# Tumor protein p53-inducible protein 13 (TP53I13), Homo sapiens

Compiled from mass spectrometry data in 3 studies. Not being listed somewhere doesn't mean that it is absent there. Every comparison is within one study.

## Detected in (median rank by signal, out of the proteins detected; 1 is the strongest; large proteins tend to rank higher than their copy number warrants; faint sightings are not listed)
- lens capsule [#380 of 700 (2 studies, 310 to 450)]

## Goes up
- H9 human embryonic stem cells differentiating into induced neurons by NGN2 induction | day 1 vs day 0 of neuronal differentiation | 2.7× (n=2)
- H9 human embryonic stem cells differentiating into induced neurons by NGN2 induction | day 2 vs day 0 of neuronal differentiation | 3.4× (n=2)
- H9 human embryonic stem cells differentiating into induced neurons by NGN2 induction | day 4 vs day 0 of neuronal differentiation | 2.7× (n=2)
- H9 human embryonic stem cells differentiating into induced neurons by NGN2 induction | day 6 vs day 0 of neuronal differentiation | 2.3× (n=2); this study has 3 more such comparisons